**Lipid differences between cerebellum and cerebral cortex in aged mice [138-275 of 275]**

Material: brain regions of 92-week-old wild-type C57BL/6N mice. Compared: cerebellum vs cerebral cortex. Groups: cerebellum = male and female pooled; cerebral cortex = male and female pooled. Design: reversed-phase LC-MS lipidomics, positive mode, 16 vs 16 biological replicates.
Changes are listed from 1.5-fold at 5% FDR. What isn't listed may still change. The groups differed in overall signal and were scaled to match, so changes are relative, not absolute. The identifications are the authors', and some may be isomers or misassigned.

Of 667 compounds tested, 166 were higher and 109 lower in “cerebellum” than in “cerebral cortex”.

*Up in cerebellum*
Compound	Factor	q
DG 23:0_18:1	2.7×	4e-05
PC 36:5	2.7×	4e-12
PS 38:2	2.7×	1e-06
DG 20:1_20:4	2.7×	5e-07
Cer 18:1;O2/24:0	2.6×	0.0001
PC 22:6_22:6	2.6×	1e-11
TG 56:4	2.6×	0.0005
SHexCer 18:0;O2/24:1	2.6×	0.0007
PC 21:0_18:1	2.6×	6e-05
SM 18:0;O2/23:0	2.5×	3e-06
DG 18:1_22:4	2.5×	7e-05
HexCer 18:0;O2/22:0	2.5×	4e-06
DG 16:0_18:2	2.5×	6e-09
SHexCer 18:0;O2/24:0	2.5×	0.002
PC O-38:3 or PC P-38:2	2.5×	3e-05
PC O-40:4 or PC P-40:3	2.5×	0.01
DG 18:1_22:1	2.5×	0.0003
PE P-18:1_24:1 or PE O-18:2_24:1	2.4×	3e-06
PE P-40:1 or PE O-40:2	2.4×	1e-07
LPC 20:0	2.4×	7e-08
DG 16:0_20:3	2.4×	3e-08
PC 18:0_20:1	2.3×	8e-11
PE 46:12	2.3×	9e-11
HexCer 18:0;O3/21:1;O	2.3×	2e-09
PE 18:0_20:1	2.2×	9e-10
TG 18:0_22:6_22:6	2.2×	8e-06
PC 24:0_18:2	2.2×	7e-11
HexCer 18:0;O2/24:1	2.2×	4e-06
DG 18:1_18:2	2.2×	4e-09
PC 22:0_20:4	2.2×	4e-06
HexCer 18:1;O2/26:0	2.2×	0.0001
PE P-18:1_22:1 or PE O-18:2_22:1	2.2×	2e-06
DG 22:0_18:1	2.2×	4e-05
SM 40:0;O2	2.1×	2e-06
SM 34:0;O2	2.1×	1e-09
PC 14:0_14:0	2.1×	2e-12
PE 44:12	2.1×	2e-09
PC 44:6	2.1×	0.002
LPC 22:6	2.1×	0.004
TG 18:1_18:2_22:0	2.1×	0.03
PS 22:6_22:6	2×	3e-09
PE O-37:2 or PE P-37:1	2×	2e-07
HexCer 18:1;O2/23:0	2×	5e-06
HexCer 18:0;O2/23:0	2×	9e-06
PC 24:1_20:4	2×	7e-06
PC 24:1_18:2	2×	1e-05
PC 42:7	2×	3e-14
PE P-36:1 or PE O-36:2	1.9×	8e-08
DG 16:0_18:1	1.9×	4e-05
DG 18:0_20:3	1.9×	5e-06
PE P-18:1_20:1 or PE O-18:2_20:1	1.9×	2e-05
DG 18:0_22:4	1.9×	0.0005
HexCer 18:0;O2/18:0	1.9×	0.005
SM 32:1;O2	1.9×	2e-06
DG 18:1_20:4	1.9×	6e-10
PC 42:4	1.9×	0.01
PE P-38:0 or PE O-38:1	1.9×	4e-06
HexCer d46:4	1.8×	0.0001
PE 18:1_20:1	1.8×	7e-07
SM 42:1;O2	1.8×	2e-07
TG 18:1_18:1_24:0	1.8×	0.02
CAR 20:0	1.8×	4e-05
LPC 22:1	1.8×	5e-05
SM 18:1;O2/16:0	1.8×	3e-06
PC 37:2	1.8×	5e-09
PI-Cer d40:0;O	1.8×	0.008
PC 41:2	1.8×	6e-06
HexCer 18:1;O2/25:0	1.8×	2e-07
TG 18:0_18:1_22:6	1.8×	1e-07
PC 22:0_18:2	1.8×	2e-05
PS 42:1	1.8×	1e-06
PE 44:11	1.8×	2e-05
LPE O-18:2	1.8×	0.0001
PS 41:1	1.7×	0.001
DG 16:0_22:4	1.7×	3e-05
PC O-36:1 or PC P-36:0	1.7×	3e-05
PE O-36:1	1.7×	1e-05
PS 18:1_18:1	1.7×	3e-08
TG 18:0_18:0_20:4	1.7×	0.0002
HexCer 18:1;O2/26:1	1.7×	0.0004
PC 18:1_20:1	1.7×	2e-10
PE 22:0_18:1	1.7×	5e-07
CAR 20:1	1.6×	0.0001
DG 18:0_18:2	1.6×	0.003
SM 42:2;O2	1.6×	7e-05
PC 58:12	1.6×	5e-06
PC 20:1_20:1	1.6×	0.0001
HexCer 19:1;O2/24:1	1.6×	0.0008
PS 40:2	1.6×	5e-05
HexCer 18:0;O2/22:1	1.6×	0.006
PS 36:3	1.6×	2e-05
PE P-18:1_16:0 or PE O-18:2_16:0	1.6×	1e-05
TG 18:1_18:1_22:0	1.5×	0.02
PC 18:0_18:0	1.5×	2e-07
CAR 22:6	1.5×	5e-06
DG 18:0_22:6	1.5×	9e-05
DG 18:0_20:1	1.5×	0.002

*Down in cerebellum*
Metabolite	Factor	q
PC 14:0_20:4	1.8×	6e-08
Cer 20:1;O2/18:0	1.8×	9e-09
TG 14:0_16:0_18:0	1.8×	3e-09
PC O-36:6 or PC P-36:5	1.8×	3e-05
TG 16:0_18:0_20:0	1.8×	0.0001
HexCer d44:2	1.8×	0.02
SM 41:2;O2	1.7×	0.0001
PC 32:3	1.7×	0.002
PC 16:0_20:3	1.7×	2e-10
PE 37:1	1.7×	0.0006
CAR 16:1	1.7×	0.005
PC 39:4	1.7×	3e-09
LPC 16:1	1.7×	0.0003
TG 18:1_18:2_22:6	1.7×	0.007
TG 16:0_18:0_20:4	1.7×	4e-06
PG 38:5	1.7×	2e-06
CAR 18:2	1.7×	0.005
TG 16:0_18:1_20:4	1.7×	4e-05
PE P-16:0_24:4 or PE O-16:1_24:4	1.7×	3e-06
Cer 18:1;O2/18:0	1.7×	5e-06
PC 18:0_20:4	1.7×	3e-08
PE 16:0_22:5	1.7×	4e-08
PE O-42:11	1.7×	3e-07
PC 18:2_20:4	1.7×	1e-05
PC 32:0	1.6×	0.0002
Cer 20:1;O2/24:1	1.6×	0.01
PE 38:6	1.6×	1e-09
PC 86:13	1.6×	4e-08
PC O-40:5 or PC P-40:4	1.6×	0.0003
PC O-36:4 or PC P-36:3	1.6×	3e-07
PC 16:0_16:1	1.6×	8e-05
PC O-32:1 or PC P-32:0	1.6×	1e-07
PE O-18:1_22:4 or PE P-18:0_22:4	1.6×	3e-06
HexCer 19:2;O2/24:0	1.6×	0.01
PE O-38:6 or PE P-38:5	1.6×	3e-09
PC 14:0_16:0	1.6×	8e-11
PS 19:2_19:2	1.6×	3e-08
PE 40:3	1.6×	2e-06
TG 44:1	1.6×	0.007
TG 53:1	1.6×	0.003
PE 18:0_20:3	1.6×	1e-08